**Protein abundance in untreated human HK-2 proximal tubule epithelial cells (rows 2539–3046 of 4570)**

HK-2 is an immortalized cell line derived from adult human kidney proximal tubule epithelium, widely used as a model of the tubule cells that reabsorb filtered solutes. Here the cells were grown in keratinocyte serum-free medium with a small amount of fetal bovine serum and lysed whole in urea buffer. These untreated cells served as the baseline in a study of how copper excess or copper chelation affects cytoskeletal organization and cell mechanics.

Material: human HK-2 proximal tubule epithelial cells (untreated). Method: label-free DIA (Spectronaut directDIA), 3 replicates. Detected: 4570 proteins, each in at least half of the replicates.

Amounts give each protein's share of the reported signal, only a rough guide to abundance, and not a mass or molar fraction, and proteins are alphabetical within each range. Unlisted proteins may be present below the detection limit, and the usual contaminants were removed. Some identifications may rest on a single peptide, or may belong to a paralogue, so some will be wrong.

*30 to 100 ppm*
AAAS (Aladin)
AATF (Protein AATF)
ABCB10 (ATP-binding cassette sub-family B member 10, mitochondrial)
ABCB7 (Iron-sulfur clusters transporter ABCB7, mitochondrial)
ABHD12 (Lysophosphatidylserine lipase ABHD12)
ABHD16A (Phosphatidylserine lipase ABHD16A)
ACAD8 (Isobutyryl-CoA dehydrogenase, mitochondrial)
ACSL1 (Long-chain-fatty-acid--CoA ligase 1)
ACTR6 (Actin-related protein 6)
ADH7 (All-trans-retinol dehydrogenase [NAD(+)] ADH7)
AGAP1 (Arf-GAP with GTPase, ANK repeat and PH domain-containing protein 1)
AGPS (Alkyldihydroxyacetonephosphate synthase, peroxisomal)
AHCYL2 (Adenosylhomocysteinase 3)
AKAP8 (A-kinase anchor protein 8)
AKAP8L (A-kinase anchor protein 8-like)
AKT1 (RAC-alpha serine/threonine-protein kinase)
ALKBH5 (RNA demethylase ALKBH5)
ALOXE3 (Hydroperoxide isomerase ALOXE3)
ANAPC7 (Anaphase-promoting complex subunit 7)
ANKZF1 (tRNA endonuclease ANKZF1)
AP2A2 (AP-2 complex subunit alpha-2)
APEH (Acylamino-acid-releasing enzyme)
APPL1 (DCC-interacting protein 13-alpha)
ARF6 (ADP-ribosylation factor 6)
ARHGEF11 (Rho guanine nucleotide exchange factor 11)
ARID4B (AT-rich interactive domain-containing protein 4B)
ARIH1 (E3 ubiquitin-protein ligase ARIH1)
ARL6IP4 (ADP-ribosylation factor-like protein 6-interacting protein 4)
ARRB2 (Beta-arrestin-2)
ARSH (Arylsulfatase H)
ASCC3 (Activating signal cointegrator 1 complex subunit 3)
ASPM (Abnormal spindle-like microcephaly-associated protein)
ATAD2 (ATPase family AAA domain-containing protein 2)
ATAD3B (ATPase family AAA domain-containing protein 3B)
ATG12 (Ubiquitin-like protein ATG12)
ATG7 (Ubiquitin-like modifier-activating enzyme ATG7)
ATP6AP1 (V-type proton ATPase subunit S1)
AVL9 (Late secretory pathway protein AVL9 homolog)
BABAM1 (BRISC and BRCA1-A complex member 1)
BAG4 (BAG family molecular chaperone regulator 4)
BCAR1 (Breast cancer anti-estrogen resistance protein 1)
BCCIP (BRCA2 and CDKN1A-interacting protein)
BCKDHB (2-oxoisovalerate dehydrogenase subunit beta, mitochondrial)
BCL2L1 (Bcl-2-like protein 1)
BMP2K (BMP-2-inducible protein kinase)
BMS1 (Ribosome biogenesis protein BMS1 homolog)
BOP1 (Ribosome biogenesis protein BOP1)
BRAP (BRCA1-associated protein)
BRCC3 (Lys-63-specific deubiquitinase BRCC36)
BRD2 (Bromodomain-containing protein 2)
BTAF1 (TATA-binding protein-associated factor 172)
C1orf52 (UPF0690 protein C1orf52)
CADM1 (Cell adhesion molecule 1)
CAVIN1 (Caveolae-associated protein 1)
CBLL1 (E3 ubiquitin-protein ligase Hakai)
CBX1 (Chromobox protein homolog 1)
CCDC102A (Coiled-coil domain-containing protein 102A)
CCDC85C (Coiled-coil domain-containing protein 85C)
CDC42BPB (Serine/threonine-protein kinase MRCK beta)
CDK9 (Cyclin-dependent kinase 9)
CDKAL1 (Threonylcarbamoyladenosine tRNA methylthiotransferase)
CELF3/CELF5/CELF6 (CUGBP Elav-like family member 3)
CENPB (Major centromere autoantigen B)
CEP170B (Centrosomal protein of 170 kDa protein B)
CFAP20 (Cilia- and flagella-associated protein 20)
CHAMP1 (Chromosome alignment-maintaining phosphoprotein 1)
CHCHD5 (Coiled-coil-helix-coiled-coil-helix domain-containing protein 5)
CHD1 (Chromodomain-helicase-DNA-binding protein 1)
CHMP2B (Charged multivesicular body protein 2b)
CHRAC1 (Chromatin accessibility complex protein 1)
CHTF18 (Chromosome transmission fidelity protein 18 homolog)
CIAPIN1 (Anamorsin)
CLASP2 (CLIP-associating protein 2)
CLCN7 (H(+)/Cl(-) exchange transporter 7)
CNOT9 (CCR4-NOT transcription complex subunit 9)
COG3 (Conserved oligomeric Golgi complex subunit 3)
CPD (Carboxypeptidase D)
CPNE2 (Copine-2)
CPNE3 (Copine-3)
CPOX (Oxygen-dependent coproporphyrinogen-III oxidase, mitochondrial)
CPT2 (Carnitine O-palmitoyltransferase 2, mitochondrial)
CREB1 (Cyclic AMP-responsive element-binding protein 1)
CRELD2 (Protein disulfide isomerase CRELD2)
CRIP2 (Cysteine-rich protein 2)
CRTC1 (CREB-regulated transcription coactivator 1)
CTR9 (RNA polymerase-associated protein CTR9 homolog)
CTSA (Lysosomal protective protein)
CXXC1 (CXXC-type zinc finger protein 1)
CYB5R1 (NADH-cytochrome b5 reductase 1)
CYP4F2/CYP4F3/CYP4F11/… (Cytochrome P450 4F2)
CYP51A1 (Lanosterol 14-alpha demethylase)
CZIB (CXXC motif containing zinc binding protein)
DAP3 (Small ribosomal subunit protein mS29)
DCAF13 (DDB1- and CUL4-associated factor 13)
DCAF8 (DDB1- and CUL4-associated factor 8)
DCAKD (Dephospho-CoA kinase domain-containing protein)
DCTPP1 (dCTP pyrophosphatase 1)
DDA1 (DET1- and DDB1-associated protein 1)
DDX20 (Probable ATP-dependent RNA helicase DDX20)
DECR2 (Peroxisomal 2,4-dienoyl-CoA reductase [(3E)-enoyl-CoA-producing])
DESI1 (Desumoylating isopeptidase 1)
DGCR8 (Microprocessor complex subunit DGCR8)
DHPS (Deoxyhypusine synthase)
DHX35 (Probable ATP-dependent RNA helicase DHX35)
DIMT1 (Dimethyladenosine transferase)
DNAJC3 (DnaJ homolog subfamily C member 3)
DNAJC9 (DnaJ homolog subfamily C member 9)
DNAL4 (Dynein axonemal light chain 4)
DNTTIP1 (Deoxynucleotidyltransferase terminal-interacting protein 1)
DNTTIP2 (Deoxynucleotidyltransferase terminal-interacting protein 2)
DPP9 (Dipeptidyl peptidase 9)
DTNA (Dystrobrevin alpha)
EBNA1BP2 (Probable rRNA-processing protein EBP2)
ECHDC1 (Ethylmalonyl-CoA decarboxylase)
ECHDC2 (Enoyl-CoA hydratase domain-containing protein 2, mitochondrial)
EED (Polycomb protein EED)
EEFSEC (Selenocysteine-specific elongation factor)
EFHD2 (EF-hand domain-containing protein D2)
EHMT1 (Histone-lysine N-methyltransferase EHMT1)
EHMT2 (Histone-lysine N-methyltransferase EHMT2)
EIF3H (Eukaryotic translation initiation factor 3 subunit H)
EIPR1 (EARP and GARP complex-interacting protein 1)
EMC3 (ER membrane protein complex subunit 3)
EML4 (Echinoderm microtubule-associated protein-like 4)
ENAH (Protein enabled homolog)
ENDOG (Endonuclease G, mitochondrial)
EP300 (Histone acetyltransferase p300)
EPM2AIP1 (EPM2A-interacting protein 1)
ESF1 (ESF1 homolog)
ESYT2 (Extended synaptotagmin-2)
EXOC3 (Exocyst complex component 3)
EXOC5 (Exocyst complex component 5)
EXOC6B (Exocyst complex component 6B)
EXOSC5 (Exosome complex component RRP46)
EXOSC9 (Exosome complex component RRP45)
EYA3 (Protein phosphatase EYA3)
FADS1 (Acyl-CoA (8-3)-desaturase)
FAM177A1 (Protein FAM177A1)
FAM32A (Protein FAM32A)
FECH (Ferrochelatase, mitochondrial)
FERMT2 (Fermitin family homolog 2)
FIS1 (Mitochondrial fission 1 protein)
FMNL3 (Formin-like protein 3)
FOXP4 (Forkhead box protein P4)
FOXRED1 (FAD-dependent oxidoreductase domain-containing protein 1)
FRMD8 (FERM domain-containing protein 8)
FRYL (Protein furry homolog-like)
FTSJ1 (tRNA (cytidine(32)/guanosine(34)-2'-O)-methyltransferase)
GATD1 (Glutamine amidotransferase-like class 1 domain-containing protein 1)
GCDH (Glutaryl-CoA dehydrogenase, mitochondrial)
GET4 (Golgi to ER traffic protein 4 homolog)
GIGYF1 (GRB10-interacting GYF protein 1)
GLOD4 (Glyoxalase domain-containing protein 4)
GMPPA (Mannose-1-phosphate guanylyltransferase regulatory subunit alpha)
GNAQ (Guanine nucleotide-binding protein G(q) subunit alpha)
GNL3 (Guanine nucleotide-binding protein-like 3)
GNPNAT1 (Glucosamine 6-phosphate N-acetyltransferase)
GOLPH3L (Golgi phosphoprotein 3-like)
GOPC (Golgi-associated PDZ and coiled-coil motif-containing protein)
GORASP1 (Golgi reassembly-stacking protein 1)
GOSR1 (Golgi SNAP receptor complex member 1)
GOSR2 (Golgi SNAP receptor complex member 2)
GPAA1 (GPI-anchor transamidase component GPAA1)
GTF2B (Transcription initiation factor IIB)
GTF2H2/GTF2H2C (General transcription factor IIH subunit 2)
GYS1 (Glycogen [starch] synthase, muscle)
H1-10 (Histone H1.10)
H6PD (GDH/6PGL endoplasmic bifunctional protein)
HCFC2 (Host cell factor 2)
HDAC2 (Histone deacetylase 2)
HDAC3 (Histone deacetylase 3)
HEATR3 (HEAT repeat-containing protein 3)
HERC2 (E3 ubiquitin-protein ligase HERC2)
HGH1 (Protein HGH1 homolog)
HID1 (Protein HID1)
HIP1 (Huntingtin-interacting protein 1)
HIP1R (Huntingtin-interacting protein 1-related protein)
HMG20A (High mobility group protein 20A)
HMOX1 (Heme oxygenase 1)
HNRNPA0 (Heterogeneous nuclear ribonucleoprotein A0)
HOMER3 (Homer protein homolog 3)
HRAS (GTPase HRas)
HS2ST1 (Heparan sulfate 2-O-sulfotransferase 1)
HSDL2 (Hydroxysteroid dehydrogenase-like protein 2)
IKBKB (Inhibitor of nuclear factor kappa-B kinase subunit beta)
IKBKG (NF-kappa-B essential modulator)
IMP4 (U3 small nucleolar ribonucleoprotein protein IMP4)
IMPDH1 (Inosine-5'-monophosphate dehydrogenase 1)
INF2 (Inverted formin-2)
INTS1 (Integrator complex subunit 1)
INTS11 (Integrator complex subunit 11)
INTS12 (Integrator complex subunit 12)
INTS7 (Integrator complex subunit 7)
IRF2BPL (Probable E3 ubiquitin-protein ligase IRF2BPL)
IRS2 (Insulin receptor substrate 2)
ITCH (E3 ubiquitin-protein ligase Itchy homolog)
ITGA1 (Integrin alpha-1)
IWS1 (Protein IWS1 homolog)
JUND (Transcription factor JunD)
KAT7 (Histone acetyltransferase KAT7)
KAT8 (Histone acetyltransferase KAT8)
KIF13B (Kinesin-like protein KIF13B)
KIF2A (Kinesin-like protein KIF2A)
KIN (DNA/RNA-binding protein KIN17)
KLC2 (Kinesin light chain 2)
KLC4 (Kinesin light chain 4)
KLHDC4 (Kelch domain-containing protein 4)
KLHL14 (Kelch-like protein 14)
KPTN (KICSTOR complex protein kaptin)
LAMB1 (Laminin subunit beta-1)
LAMC1 (Laminin subunit gamma-1)
LDLRAP1 (Low density lipoprotein receptor adapter protein 1)
LEMD2 (LEM domain-containing protein 2)
LETMD1 (LETM1 domain-containing protein 1)
LRRC8E (Volume-regulated anion channel subunit LRRC8E)
LRRFIP2 (Leucine-rich repeat flightless-interacting protein 2)
LSM14B (Protein LSM14 homolog B)
LTV1 (Protein LTV1 homolog)
LUC7L3 (Luc7-like protein 3)
LYSMD1 (LysM and putative peptidoglycan-binding domain-containing protein 1)
MAP2K2 (Dual specificity mitogen-activated protein kinase kinase 2)
MAP4K2 (Mitogen-activated protein kinase kinase kinase kinase 2)
MAP4K5 (Mitogen-activated protein kinase kinase kinase kinase 5)
MAPK14 (Mitogen-activated protein kinase 14)
MAPK9 (Mitogen-activated protein kinase 9)
MARCHF5 (E3 ubiquitin-protein ligase MARCHF5)
MARCKS (Myristoylated alanine-rich C-kinase substrate)
MAZ (Myc-associated zinc finger protein)
MBD3 (Methyl-CpG-binding domain protein 3)
MCCC2 (Methylcrotonoyl-CoA carboxylase beta chain, mitochondrial)
MCRIP2 (MAPK regulated corepressor interacting protein 2)
MDN1 (Midasin)
ME1 (NADP-dependent malic enzyme)
MEAF6 (Chromatin modification-related protein MEAF6)
MED17 (Mediator of RNA polymerase II transcription subunit 17)
MED22 (Mediator of RNA polymerase II transcription subunit 22)
MED25 (Mediator of RNA polymerase II transcription subunit 25)
MED29 (Mediator of RNA polymerase II transcription subunit 29)
MED4 (Mediator of RNA polymerase II transcription subunit 4)
MESD (LRP chaperone MESD)
MGAT1 (Alpha-1,3-mannosyl-glycoprotein 2-beta-N-acetylglucosaminyltransferase)
MIGA2 (Mitoguardin 2)
MITF/TFEB (Microphthalmia-associated transcription factor)
MLF2 (Myeloid leukemia factor 2)
MLH1 (DNA mismatch repair protein Mlh1)
MLST8 (Target of rapamycin complex subunit LST8)
MLYCD (Malonyl-CoA decarboxylase, mitochondrial)
MMAB (Corrinoid adenosyltransferase MMAB)
MMS19 (MMS19 nucleotide excision repair protein homolog)
MMUT (Methylmalonyl-CoA mutase, mitochondrial)
MNAT1 (CDK-activating kinase assembly factor MAT1)
MPDZ (Multiple PDZ domain protein)
MPP7 (MAGUK p55 subfamily member 7)
MRPL17 (Large ribosomal subunit protein bL17m)
MRPL23 (Large ribosomal subunit protein uL23m)
MRPL37 (Large ribosomal subunit protein mL37)
MRPL48 (Large ribosomal subunit protein mL48)
MRPS21 (Small ribosomal subunit protein bS21m)
MSI2 (RNA-binding protein Musashi homolog 2)
MT-CO2 (Cytochrome c oxidase subunit 2)
MTCL2 (Microtubule cross-linking factor 2)
MTOR (Serine/threonine-protein kinase mTOR)
MTR (Methionine synthase)
MUC5B (Mucin-5B)
MYH14 (Myosin-14)
MYL6B (Myosin light chain 6B)
MYO5A (Unconventional myosin-Va)
MYO6 (Unconventional myosin-VI)
MYO9A (Unconventional myosin-IXa)
NAA35 (N-alpha-acetyltransferase 35, NatC auxiliary subunit)
NAB2 (NGFI-A-binding protein 2)
NACC1 (Nucleus accumbens-associated protein 1)
NADK2 (NAD kinase 2, mitochondrial)
NAGK (N-acetyl-D-glucosamine kinase)
NCBP3 (Nuclear cap-binding protein subunit 3)
NCK1 (SH2/SH3 adapter protein NCK1)
NDC1 (Nucleoporin NDC1)
NDUFAF2 (NADH dehydrogenase [ubiquinone] 1 alpha subcomplex assembly factor 2)
NDUFB9 (NADH dehydrogenase [ubiquinone] 1 beta subcomplex subunit 9)
NELFB (Negative elongation factor B)
NGDN (Neuroguidin)
NISCH (Nischarin)
NIT1 (Deaminated glutathione amidase)
NKIRAS2 (NF-kappa-B inhibitor-interacting Ras-like protein 2)
NME4 (Nucleoside diphosphate kinase, mitochondrial)
NOL10 (Nucleolar protein 10)
NR2C2 (Nuclear receptor subfamily 2 group C member 2)
NRBF2 (Nuclear receptor-binding factor 2)
NRM (Nurim)
NSMCE3 (Non-structural maintenance of chromosomes element 3 homolog)
NSRP1 (Nuclear speckle splicing regulatory protein 1)
NT5C2 (Cytosolic purine 5'-nucleotidase)
NUDCD1 (NudC domain-containing protein 1)
NUDT14 (Uridine diphosphate glucose pyrophosphatase NUDT14)
NUP88 (Nuclear pore complex protein Nup88)
NVL (Nuclear valosin-containing protein-like)
OBSL1 (Obscurin-like protein 1)
ORC1 (Origin recognition complex subunit 1)
OSBPL11 (Oxysterol-binding protein-related protein 11)
OTUD7B (OTU domain-containing protein 7B)
P2RX4 (P2X purinoceptor 4)
P3H1 (Prolyl 3-hydroxylase 1)
P4HA1 (Prolyl 4-hydroxylase subunit alpha-1)
PAIP1 (Polyadenylate-binding protein-interacting protein 1)
PALD1 (Paladin)
PANK1 (Pantothenate kinase 1)
PAOX (Peroxisomal N(1)-acetyl-spermine/spermidine oxidase)
PAPOLA (Poly(A) polymerase alpha)
PAPSS2 (Bifunctional 3'-phosphoadenosine 5'-phosphosulfate synthase 2)
PARG (Poly(ADP-ribose) glycohydrolase)
PBXIP1 (Pre-B-cell leukemia transcription factor-interacting protein 1)
PCCA (Propionyl-CoA carboxylase alpha chain, mitochondrial)
PDCD6 (Programmed cell death protein 6)
PDCL3 (Phosducin-like protein 3)
PDLIM4 (PDZ and LIM domain protein 4)
PDP1 ([Pyruvate dehydrogenase [acetyl-transferring]]-phosphatase 1, mitochondrial)
PDPK1/PDPK2P (3-phosphoinositide-dependent protein kinase 1)
PEA15 (Astrocytic phosphoprotein PEA-15)
PEAK1 (Inactive tyrosine-protein kinase PEAK1)
PEF1 (Peflin)
PELP1 (Proline-, glutamic acid- and leucine-rich protein 1)
PEPD (Xaa-Pro dipeptidase)
PGAM5 (Serine/threonine-protein phosphatase PGAM5, mitochondrial)
PHAF1 (Phagosome assembly factor 1)
PHF3 (PHD finger protein 3)
PIGG (GPI ethanolamine phosphate transferase 2, catalytic subunit)
PIGK (GPI-anchor transamidase)
PIN4 (Peptidyl-prolyl cis-trans isomerase NIMA-interacting 4)
PIP5K1A (Phosphatidylinositol 4-phosphate 5-kinase type-1 alpha)
PISD (Phosphatidylserine decarboxylase proenzyme, mitochondrial)
PITPNM1 (Membrane-associated phosphatidylinositol transfer protein 1)
PKMYT1 (Membrane-associated tyrosine- and threonine-specific cdc2-inhibitory kinase)
PLCD1 (1-phosphatidylinositol 4,5-bisphosphate phosphodiesterase delta-1)
PLRG1 (Pleiotropic regulator 1)
PMM1 (Phosphomannomutase 1)
POFUT2 (GDP-fucose protein O-fucosyltransferase 2)
POGLUT1 (Protein O-glucosyltransferase 1)
POLA2 (DNA polymerase alpha subunit B)
POLE (DNA polymerase epsilon catalytic subunit A)
POLR2L (DNA-directed RNA polymerases I, II, and III subunit RPABC5)
POLR3C (DNA-directed RNA polymerase III subunit RPC3)
POP7 (Ribonuclease P protein subunit p20)
PPAN (Suppressor of SWI4 1 homolog)
PPFIBP1 (Liprin-beta-1)
PPM1F (Protein phosphatase 1F)
PPP1R2/PPP1R2B (Protein phosphatase inhibitor 2)
PPP1R8 (Nuclear inhibitor of protein phosphatase 1)
PPP1R9B (Neurabin-2)
PPP2R5C (Serine/threonine-protein phosphatase 2A 56 kDa regulatory subunit gamma isoform)
PPP3CA (Protein phosphatase 3 catalytic subunit alpha)
PPP3CB (Serine/threonine-protein phosphatase 2B catalytic subunit beta isoform)
PRKAR2B (cAMP-dependent protein kinase type II-beta regulatory subunit)
PRKCI (Protein kinase C iota type)
PRKRIP1 (PRKR-interacting protein 1)
PRORSD1P (Putative prolyl-tRNA synthetase associated domain-containing protein 1)
PRPF18 (Pre-mRNA-splicing factor 18)
PRPS2 (Ribose-phosphate pyrophosphokinase 2)
PSMB8 (Proteasome subunit beta type-8)
PTPN1 (Tyrosine-protein phosphatase non-receptor type 1)
PTPN2 (Tyrosine-protein phosphatase non-receptor type 2)
PTPRA (Receptor-type tyrosine-protein phosphatase alpha)
PXN (Paxillin)
RAB34 (Ras-related protein Rab-34)
RABGGTA (Geranylgeranyl transferase type-2 subunit alpha)
RABL3 (Rab-like protein 3)
RABL6 (Rab-like protein 6)
RAF1 (RAF proto-oncogene serine/threonine-protein kinase)
RANBP2 (E3 SUMO-protein ligase RanBP2)
RBM22 (Pre-mRNA-splicing factor RBM22)
RBM26 (RNA-binding protein 26)
RBM27 (RNA-binding protein 27)
RBM28 (RNA-binding protein 28)
RBM42 (RNA-binding protein 42)
RBM4B (RNA-binding protein 4B)
RBM5 (RNA-binding protein 5)
RCC1 (Regulator of chromosome condensation)
RERE (Arginine-glutamic acid dipeptide repeats protein)
RHOG (Rho-related GTP-binding protein RhoG)
RIF1 (Telomere-associated protein RIF1)
RNF185 (E3 ubiquitin-protein ligase RNF185)
RNF213 (E3 ubiquitin-protein ligase RNF213)
RNF40 (E3 ubiquitin-protein ligase BRE1B)
RPAP1 (RNA polymerase II-associated protein 1)
RPE (Ribulose-phosphate 3-epimerase)
RPS6KB1 (Ribosomal protein S6 kinase beta-1)
RREB1 (Ras-responsive element-binding protein 1)
RRP1 (Ribosomal RNA processing protein 1 homolog A)
RRP15 (RRP15-like protein)
RRS1 (Ribosome biogenesis regulatory protein homolog)
RTN3 (Reticulon-3)
RWDD4 (RWD domain-containing protein 4)
SAP30BP (SAP30-binding protein)
SBF1 (Myotubularin-related protein 5)
SBNO1 (Protein strawberry notch homolog 1)
SCARB2 (Lysosome membrane protein 2)
SDF2L1 (Stromal cell-derived factor 2-like protein 1)
SEC14L2 (SEC14-like protein 2)
SEL1L (Protein sel-1 homolog 1)
SERAC1 (Protein SERAC1)
SERPINA12 (Serpin A12)
SETD1A (Histone-lysine N-methyltransferase SETD1A)
SETD6 (N-lysine methyltransferase SETD6)
SETD7 (Histone-lysine N-methyltransferase SETD7)
SH3GLB2 (Endophilin-B2)
SIN3A (Paired amphipathic helix protein Sin3a)
SIPA1 (Signal-induced proliferation-associated protein 1)
SIPA1L1 (Signal-induced proliferation-associated 1-like protein 1)
SIRT5 (NAD-dependent protein deacylase sirtuin-5, mitochondrial)
SKP1 (S-phase kinase-associated protein 1)
SLC25A10 (Mitochondrial dicarboxylate carrier)
SLC25A15 (Mitochondrial ornithine transporter 1)
SLC25A22 (Mitochondrial glutamate carrier 1)
SLC27A4 (Long-chain fatty acid transport protein 4)
SLC2A1 (Solute carrier family 2, facilitated glucose transporter member 1)
SLC4A10 (Sodium-driven chloride bicarbonate exchanger)
SMAD1 (Mothers against decapentaplegic homolog 1)
SMC6 (Structural maintenance of chromosomes protein 6)
SNAPIN (SNARE-associated protein Snapin)
SNX15 (Sorting nexin-15)
SNX5 (Sorting nexin-5)
SNX7 (Sorting nexin-7)
SPAST (Spastin)
SPHK2 (Sphingosine kinase 2)
SRGAP2 (SLIT-ROBO Rho GTPase-activating protein 2)
SRPRA (Signal recognition particle receptor subunit alpha)
SSNA1 (Microtubule nucleation factor SSNA1)
STARD5 (StAR-related lipid transfer protein 5)
STAT5B (Signal transducer and activator of transcription 5B)
STRBP (Spermatid perinuclear RNA-binding protein)
STT3B (Dolichyl-diphosphooligosaccharide--protein glycosyltransferase subunit STT3B)
STX12 (Syntaxin-12)
STX5 (Syntaxin-5)
SUCLG2 (Succinate--CoA ligase [GDP-forming] subunit beta, mitochondrial)
SUFU (Suppressor of fused homolog)
SUGP1 (SURP and G-patch domain-containing protein 1)
SWAP70 (Switch-associated protein 70)
SYNJ1 (Synaptojanin-1)
SYNJ2BP (Synaptojanin-2-binding protein)
SZRD1 (SUZ RNA-binding domain-containing)
TAB2 (TGF-beta-activated kinase 1 and MAP3K7-binding protein 2)
TADA3 (Transcriptional adapter 3)
TAF5L (TAF5-like RNA polymerase II p300/CBP-associated factor-associated factor 65 kDa subunit 5L)
TAF6L (TAF6-like RNA polymerase II p300/CBP-associated factor-associated factor 65 kDa subunit 6L)
TAX1BP3 (Tax1-binding protein 3)
TBC1D13 (TBC1 domain family member 13)
TBC1D22B (TBC1 domain family member 22B)
TBL1Y (F-box-like/WD repeat-containing protein TBL1Y)
TBPL1 (TATA box-binding protein-like 1)
TCEAL3 (Transcription elongation factor A protein-like 3)
TFG (Protein TFG)
THEM6 (Protein THEM6)
TIMM10B (Mitochondrial import inner membrane translocase subunit Tim10 B)
TIPRL (TIP41-like protein)
TJAP1 (Tight junction-associated protein 1)
TJP3 (Tight junction protein ZO-3)
TLE3 (Transducin-like enhancer protein 3)
TM9SF4 (Transmembrane 9 superfamily member 4)
TMED1 (Transmembrane emp24 domain-containing protein 1)
TMEM11 (Transmembrane protein 11, mitochondrial)
TMEM9 (Proton-transporting V-type ATPase complex assembly regulator TMEM9)
TMTC2 (Protein O-mannosyl-transferase TMTC2)
TNIP1 (TNFAIP3-interacting protein 1)
TNRC6C (Trinucleotide repeat-containing gene 6C protein)
TOM1L2 (TOM1-like protein 2)
TPP1 (Tripeptidyl-peptidase 1)
TPST2 (Protein-tyrosine sulfotransferase 2)
TRIM33 (E3 ubiquitin-protein ligase TRIM33)
TRNT1 (CCA tRNA nucleotidyltransferase 1, mitochondrial)
TSFM (Elongation factor Ts, mitochondrial)
TST (Thiosulfate sulfurtransferase)
TTC9C (Tetratricopeptide repeat protein 9C)
TTLL12 (Tubulin--tyrosine ligase-like protein 12)
TWF2 (Twinfilin-2)
TXNDC15 (Thioredoxin domain-containing protein 15)
TYMP (Thymidine phosphorylase)
UBE2Q1 (Ubiquitin-conjugating enzyme E2 Q1)
UBE3A (Ubiquitin-protein ligase E3A)
UBE4B (Ubiquitin conjugation factor E4 B)
UBP1 (Upstream-binding protein 1)
UFM1 (Ubiquitin-fold modifier 1)
UHRF2 (E3 ubiquitin-protein ligase UHRF2)
UQCR11 (Cytochrome b-c1 complex subunit 10)
USP15 (Ubiquitin carboxyl-terminal hydrolase 15)
USP19 (Ubiquitin carboxyl-terminal hydrolase 19)
USP25 (Ubiquitin carboxyl-terminal hydrolase 25)
USP8 (Ubiquitin carboxyl-terminal hydrolase 8)
UTP3 (Something about silencing protein 10)
VAMP2 (Vesicle-associated membrane protein 2)
VAT1L (Synaptic vesicle membrane protein VAT-1 homolog-like)
VGLL4 (Transcription cofactor vestigial-like protein 4)
VKORC1 (Vitamin K epoxide reductase complex subunit 1)
VPS33A (Vacuolar protein sorting-associated protein 33A)
VPS33B (Vacuolar protein sorting-associated protein 33B)
VPS52 (Vacuolar protein sorting-associated protein 52 homolog)
VWA8 (von Willebrand factor A domain-containing protein 8)
WASH3P/WASH2P (Putative WAS protein family homolog 3)
WIPI2 (WD repeat domain phosphoinositide-interacting protein 2)
WIZ (Protein Wiz)
WWC2 (Protein WWC2)
XPOT (Exportin-T)
YIPF3 (Protein YIPF3)
YLPM1 (YLP motif-containing protein 1)
ZFR (Zinc finger RNA-binding protein)
ZNF22 (Zinc finger protein 22)
ZNF518B (Zinc finger protein 518B)
ZNF800 (Zinc finger protein 800)
ZNHIT6 (Box C/D snoRNA protein 1)
ZW10 (Centromere/kinetochore protein zw10 homolog)